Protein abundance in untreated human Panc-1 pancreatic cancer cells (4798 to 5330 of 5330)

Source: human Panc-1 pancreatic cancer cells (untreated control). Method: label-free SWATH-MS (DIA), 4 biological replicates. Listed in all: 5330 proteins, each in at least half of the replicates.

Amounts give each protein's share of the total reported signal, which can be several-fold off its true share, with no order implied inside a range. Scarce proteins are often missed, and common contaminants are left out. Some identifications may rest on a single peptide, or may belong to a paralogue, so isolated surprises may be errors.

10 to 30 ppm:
AKAP11 [Q9UKA4]; ALG13 [Q9NP73]; ASB9 [Q96DX5]; ATE1 [O95260]; BTBD1 [Q9H0C5]; CNNM4 [Q6P4Q7]; CNOT10 [Q9H9A5]; CNOT6L [Q96LI5]; CREG1 [O75629]; CTBS [Q01459]; DCAKD [Q8WVC6]; GCC1 [Q96CN9]; GDF15 [Q99988]; GRPEL2 [Q8TAA5]; HUS1 [O60921]; INTS4 [Q96HW7]; KIF1C [O43896].
KIF21A [Q7Z4S6]; MAN1A2 [O60476]; METTL2B [Q6P1Q9]; MT-ND6 [P03923]; NCAPD3 [P42695]; NFKBIE [O00221]; PNPLA2 [Q96AD5]; PPCDC [Q96CD2]; RBM19 [Q9Y4C8]; TERF2IP [Q9NYB0]; TMEM256 [Q8N2U0]; TMEM9 [Q9P0T7]; TUBAL3 [A6NHL2]; WRAP53 [Q9BUR4]; ZC3H4 [Q9UPT8]; ZNF346 [Q9UL40]; ZNF622 [Q969S3].

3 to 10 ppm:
AAR2 [Q9Y312]; ABCG2 [Q9UNQ0]; ABHD17B [Q5VST6]; ABL2 [P42684]; ACBD5 [Q5T8D3]; ACOT8 [O14734]; ACTR5 [Q9H9F9]; ACYP2 [P14621]; ADGRG6 [Q86SQ4]; AGA [P20933]; AGRN [O00468]; ALG9 [Q9H6U8]; ALS2 [Q96Q42]; AMD1 [P17707]; ANAPC16 [Q96DE5]; ANK1 [P16157]; ANKLE2 [Q86XL3]; ANKRD17 [O75179]; ANKS1A [Q92625]; AP4B1 [Q9Y6B7]; APOBEC3C [Q9NRW3]; APOL2 [Q9BQE5].
ARHGAP18 [Q8N392]; ARHGEF10 [O15013]; ARHGEF16 [Q5VV41]; ARID1B [Q8NFD5]; ARIH2 [O95376]; ARL6IP4 [Q66PJ3]; ASAP1 [Q9ULH1]; ASB3 [Q9Y575]; ATAD2 [Q6PL18]; ATR [Q13535]; ATRIP [Q8WXE1]; ATRX [P46100]; B4GALT1 [P15291]; BABAM1 [Q9NWV8]; BAD [Q92934]; BAZ2A [Q9UIF9]; BCAS4 [Q8TDM0]; BIRC5 [O15392]; BOD1L1 [Q8NFC6]; BPGM [P07738]; BPTF [Q12830]; BRI3 [O95415].
BRMS1 [Q9HCU9]; BUB1 [O43683]; BUB1B [O60566]; C1orf174 [Q8IYL3]; C1orf50 [Q9BV19]; C2orf69 [Q8N8R5]; C8orf33 [Q9H7E9]; CA13 [Q8N1Q1]; CACNA2D1 [P54289]; CAMLG [P49069]; CAMSAP2 [Q08AD1]; CAPN5 [O15484]; CASP6 [P55212]; CCDC88A [Q3V6T2]; CCDC97 [Q96F63]; CCNL1 [Q9UK58]; CCNT1 [O60563]; CCP110 [O43303]; CD46 [P15529]; CD99L2 [Q8TCZ2]; CDCA5 [Q96FF9]; CDKN2AIPNL [Q96HQ2].
CENPE [Q02224]; CEP85 [Q6P2H3]; CFAP298 [P57076]; CGREF1 [Q99674]; CHAC2 [Q8WUX2]; CHCHD7 [Q9BUK0]; CHD1 [O14646]; CHSY1 [Q86X52]; CKAP2 [Q8WWK9]; CLK3 [P49761]; CNEP1R1 [Q8N9A8]; CNIH1 [O95406]; CNNM3 [Q8NE01]; CNOT4 [O95628]; CNTNAP1 [P78357]; COG4 [Q9H9E3]; COMMD1 [Q8N668]; CORO7 [P57737]; CPNE2 [Q96FN4]; CPNE7 [Q9UBL6]; CREBBP [Q92793]; CSRP2 [Q16527].
CST3 [P01034]; CTSH [P09668]; CTSV [O60911]; CUSTOS [Q96C57]; CYB5R4 [Q7L1T6]; CYBA [P13498]; DAG1 [Q14118]; DBT [P11182]; DCP1A [Q9NPI6]; DCUN1D3 [Q8IWE4]; DDA1 [Q9BW61]; DENND5B [Q6ZUT9]; DGAT1 [O75907]; DGKH [Q86XP1]; DHRS1 [Q96LJ7]; DHX38 [Q92620]; DIAPH3 [Q9NSV4]; DMAC2 [Q9NW81]; DNAJB4 [Q9UDY4]; DNAJC5 [Q9H3Z4]; DNAL1 [Q4LDG9]; DOCK1 [Q14185].
DOCK5 [Q9H7D0]; DUS3L [Q96G46]; DYM [Q7RTS9]; EDARADD [Q8WWZ3]; EEIG1 [Q5T9C2]; EIF4EBP1 [Q13541]; ELP2 [Q6IA86]; ELP6 [Q0PNE2]; EML1 [O00423]; ENOSF1 [Q7L5Y1]; ENPP1 [P22413]; ENPP4 [Q9Y6X5]; EP400 [Q96L91]; EPB41L5 [Q9HCM4]; ERCC4 [Q92889]; ERCC5 [P28715]; ERLIN2 [O94905]; ETS2 [P15036]; EXD2 [Q9NVH0]; EXOC6 [Q8TAG9]; EXT2 [Q93063]; F8A1 [P23610].
FAM111B [Q6SJ93]; FAM114A2 [Q9NRY5]; FAM210A [Q96ND0]; FAM234A [Q9H0X4]; FAM3A [P98173]; FAM76B [Q5HYJ3]; FAM98C [Q17RN3]; FARS2 [O95363]; FAT1 [Q14517]; FBXL8 [Q96CD0]; FBXO27 [Q8NI29]; FBXO3 [Q9UK99]; FBXO30 [Q8TB52]; FBXO6 [Q9NRD1]; FBXO9 [Q9UK97]; FCGRT [P55899]; FCHSD1 [Q86WN1]; FDX2 [Q6P4F2]; FHOD1 [Q9Y613]; FIBP [O43427]; FN3K [Q9H479]; FOSL1 [P15407].
FOXA2 [Q9Y261]; FUNDC1 [Q8IVP5]; FUNDC2 [Q9BWH2]; FYCO1 [Q9BQS8]; GAK [O14976]; GALC [P54803]; GAN [Q9H2C0]; GATAD1 [Q8WUU5]; GCC2 [Q8IWJ2]; GFER [P55789]; GFPT2 [O94808]; GID8 [Q9NWU2]; GMDS [O60547]; GMIP [Q9P107]; GNA12 [Q03113]; GNB1L [Q9BYB4]; GNB4 [Q9HAV0]; GNPAT [O15228]; GOLGA1 [Q92805]; GOLM2 [Q6P4E1]; GPATCH1 [Q9BRR8]; GPT2 [Q8TD30].
GTF2E2 [P29084]; GTF3C2 [Q8WUA4]; GUF1 [Q8N442]; GXYLT1 [Q4G148]; H2BC20P [Q6DN03]; HAUS4 [Q9H6D7]; HEATR6 [Q6AI08]; HECTD3 [Q5T447]; HMGN4 [O00479]; HOOK1 [Q9UJC3]; HPS3 [Q969F9]; ID1 [P41134]; IFI30 [P13284]; IGFBP7 [Q16270]; INIP [Q9NRY2]; INPP1 [P49441]; INPP5F [Q9Y2H2]; INTS14 [Q96SY0]; ITFG1 [Q8TB96]; ITGB3 [P05106]; ITGB4 [P16144]; ITPR2 [Q14571].
JTB [O76095]; JUN [P05412]; JUNB [P17275]; JUND [P17535]; KANK2 [Q63ZY3]; KIAA1143 [Q96AT1]; KIAA1191 [Q96A73]; KIF20A [O95235]; KLHL5 [Q96PQ7]; KLHL7 [Q8IXQ5]; KXD1 [Q9BQD3]; LACTB [P83111]; LARP1B [Q659C4]; LHPP [Q9H008]; LIG1 [P18858]; LMO7 [Q8WWI1]; LONP2 [Q86WA8]; LPCAT4 [Q643R3]; LRCH1 [Q9Y2L9]; LRRC14 [Q15048]; LRRC8C [Q8TDW0]; LYSMD3 [Q7Z3D4].
MAEA [Q7L5Y9]; MAFF [Q9ULX9]; MAFK [O60675]; MALT1 [Q9UDY8]; MAP2K4 [P45985]; MAP3K4 [Q9Y6R4]; MAP3K7 [O43318]; MAPDA [Q6DHV7]; MASTL [Q96GX5]; MAVS [Q7Z434]; MAX [P61244]; MB21D2 [Q8IYB1]; MBD1 [Q9UIS9]; MBLAC2 [Q68D91]; MED1 [Q15648]; MED12 [Q93074]; MED23 [Q9ULK4]; MED24 [O75448]; MED27 [Q6P2C8]; MED6 [O75586]; MED8 [Q96G25]; MED9 [Q9NWA0].
METTL15 [A6NJ78]; METTL2A [Q96IZ6]; MGARP [Q8TDB4]; MICAL3 [Q7RTP6]; MICU2 [Q8IYU8]; MIS18A [Q9NYP9]; MKNK1 [Q9BUB5]; MLST8 [Q9BVC4]; MOCS3 [O95396]; MORC3 [Q14149]; MOSPD1 [Q9UJG1]; MPHOSPH8 [Q99549]; MPZL1 [O95297]; MRM3 [Q9HC36]; MRPL52 [Q86TS9]; MSH3 [P20585]; MSL3B [P0C860]; MSMO1 [Q15800]; MSTO1 [Q9BUK6]; MT1E [P04732]; MTERF4 [Q7Z6M4]; MTHFR [P42898].
MTM1 [Q13496]; MTMR14 [Q8NCE2]; MTPAP [Q9NVV4]; MTR [Q99707]; MTRES1 [Q9P0P8]; MUL1 [Q969V5]; MYD88 [Q99836]; MYO5A [Q9Y4I1]; NAF1 [Q96HR8]; NCK2 [O43639]; NDUFAF1 [Q9Y375]; NEBL [O76041]; NEDD1 [Q8NHV4]; NEK9 [Q8TD19]; NEXN [Q0ZGT2]; NFYA [P23511]; NMT2 [O60551]; NOCT [Q9UK39]; NOMO1 [Q15155]; NR2C2AP [Q86WQ0]; NSMAF [Q92636]; NSMCE3 [Q96MG7].
NT5DC2 [Q9H857]; NUCB2 [P80303]; NUDT15 [Q9NV35]; NUDT4 [Q9NZJ9]; NUS1 [Q96E22]; NVL [O15381]; ORMDL3 [Q8N138]; OTUB2 [Q96DC9]; OTUD4 [Q01804]; OTUD7B [Q6GQQ9]; P3H3 [Q8IVL6]; P4HTM [Q9NXG6]; PANX1 [Q96RD7]; PARD3 [Q8TEW0]; PBLD [P30039]; PDP1 [Q9P0J1]; PDZD8 [Q8NEN9]; PECR [Q9BY49]; PHF14 [O94880]; PHF3 [Q92576]; PHKA1 [P46020]; PHLDB1 [Q86UU1].
PIK3R1 [P27986]; PIK3R2 [O00459]; PKP2 [Q99959]; PMF1 [Q6P1K2]; PNKP [Q96T60]; POGK [Q9P215]; POLR1B [Q9H9Y6]; POLRMT [O00411]; PPIL2 [Q13356]; PPOX [P50336]; PPP4R3B [Q5MIZ7]; PRCC [Q92733]; PRPF39 [Q86UA1]; PRRC2B [Q5JSZ5]; PTBP2 [Q9UKA9]; PTEN [P60484]; PTER [Q96BW5]; PTRH1 [Q86Y79]; PYURF [Q96I23]; QRICH1 [Q2TAL8]; RAB3B [P20337]; RAB4B [P61018].
RABEP1 [Q15276]; RAD51 [Q06609]; RAP1GAP2 [Q684P5]; RASA3 [Q14644]; RASSF7 [Q02833]; RBFOX2 [O43251]; RBM15B [Q8NDT2]; RINT1 [Q6NUQ1]; RIPK2 [O43353]; RLIG1 [Q8N999]; RMC1 [Q96DM3]; RNF113A [O15541]; RPUSD3 [Q6P087]; RRP7A [Q9Y3A4]; RSPRY1 [Q96DX4]; RSRC2 [Q7L4I2]; RTN4IP1 [Q8WWV3]; RUFY3 [Q7L099]; RXRB [P28702]; SAC3D1 [A6NKF1]; SCFD2 [Q8WU76]; SCOC [Q9UIL1].
SDC1 [P18827]; SDE2 [Q6IQ49]; SDR39U1 [Q9NRG7]; SEC14L1 [Q92503]; SELENOI [Q9C0D9]; SEMA3C [Q99985]; SFT2D2 [O95562]; SFXN2 [Q96NB2]; SH2D4A [Q9H788]; SH3BP1 [Q9Y3L3]; SHARPIN [Q9H0F6]; SHPK [Q9UHJ6]; SIK3 [Q9Y2K2]; SIRT5 [Q9NXA8]; SKA3 [Q8IX90]; SLC12A9 [Q9BXP2]; SLC15A4 [Q8N697]; SLC25A16 [P16260]; SLC25A17 [O43808]; SLC25A35 [Q3KQZ1]; SLC30A9 [Q6PML9]; SLC31A1 [O15431].
SLC35F6 [Q8N357]; SLC38A9 [Q8NBW4]; SLC44A1 [Q8WWI5]; SLC44A2 [Q8IWA5]; SLC9A7 [Q96T83]; SLMAP [Q14BN4]; SMAD4 [Q13485]; SMC6 [Q96SB8]; SMIM1 [B2RUZ4]; SMTN [P53814]; SNIP1 [Q8TAD8]; SOS1 [Q07889]; SOWAHC [Q53LP3]; SP100 [P23497]; SQLE [Q14534]; SRGAP1 [Q7Z6B7]; SRGAP2 [O75044]; SRR [Q9GZT4]; SS18 [Q15532]; STAT5A [P42229]; STK25 [O00506]; STK3 [Q13188].
STK32C [Q86UX6]; STK38L [Q9Y2H1]; STN1 [Q9H668]; STX3 [Q13277]; SYNE3 [Q6ZMZ3]; TAGLN [Q01995]; TANC1 [Q9C0D5]; TARBP1 [Q13395]; TARS2 [Q9BW92]; TBC1D10A [Q9BXI6]; TBC1D10B [Q4KMP7]; TCEAL3 [Q969E4]; TCF20 [Q9UGU0]; TCP11L1 [Q9NUJ3]; TEFM [Q96QE5]; TEX2 [Q8IWB9]; TFIP11 [Q9UBB9]; TGFBRAP1 [Q8WUH2]; THEM4 [Q5T1C6]; TIMELESS [Q9UNS1]; TMED3 [Q9Y3Q3]; TMEM101 [Q96IK0].
TMEM161A [Q9NX61]; TMEM209 [Q96SK2]; TMEM237 [Q96Q45]; TMEM245 [Q9H330]; TNRC6B [Q9UPQ9]; TONSL [Q96HA7]; TOPBP1 [Q92547]; TP53BP2 [Q13625]; TRAF1 [Q13077]; TRAPPC6B [Q86SZ2]; TRIAP1 [O43715]; TRIM24 [O15164]; TRIM26 [Q12899]; TRIM32 [Q13049]; TRIM4 [Q9C037]; TRIOBP [Q9H2D6]; TROAP [Q12815]; TRUB2 [O95900]; TSEN15 [Q8WW01]; TSR2 [Q969E8]; TTC28 [Q96AY4]; TTI1 [O43156].
TTI2 [Q6NXR4]; TWNK [Q96RR1]; TXNRD3 [Q86VQ6]; TYW3 [Q6IPR3]; UBE4B [O95155]; UBL7 [Q96S82]; UBR2 [Q8IWV8]; UGGT2 [Q9NYU1]; UNC93B1 [Q9H1C4]; UNG [P13051]; URB1 [O60287]; URGCP [Q8TCY9]; USP13 [Q92995]; USP3 [Q9Y6I4]; USP33 [Q8TEY7]; USP34 [Q70CQ2]; USP48 [Q86UV5]; VARS2 [Q5ST30]; VIPAS39 [Q9H9C1]; VIRMA [Q69YN4]; VPS13A [Q96RL7]; VPS51 [Q9UID3].
VWA8 [A3KMH1]; WDR45B [Q5MNZ6]; WDR73 [Q6P4I2]; XIAP [P98170]; XRN1 [Q8IZH2]; XXYLT1 [Q8NBI6]; YPEL5 [P62699]; YTHDC2 [Q9H6S0]; ZC3H13 [Q5T200]; ZC3H18 [Q86VM9]; ZFAND2B [Q8WV99]; ZFP91 [Q96JP5]; ZGPAT [Q8N5A5]; ZMAT2 [Q96NC0]; ZMYM3 [Q14202]; ZMYND8 [Q9ULU4]; ZNF217 [O75362]; ZNF281 [Q9Y2X9]; ZNF428 [Q96B54]; ZNF444 [Q8N0Y2]; ZNF579 [Q8NAF0]; ZNF787 [Q6DD87].
ZNF800 [Q2TB10]; ZNFX1 [Q9P2E3]; ZYG11B [Q9C0D3].

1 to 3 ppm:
ARHGEF6 [Q15052]; CACUL1 [Q86Y37]; DKK1 [O94907]; FAM169A [Q9Y6X4]; LDLRAP1 [Q5SW96]; LENG8 [Q96PV6]; NFRKB [Q6P4R8]; RPL36A [P83881]; SCRN3 [Q0VDG4]; SPG7 [Q9UQ90]; THAP12 [O43422]; WDR62 [O43379].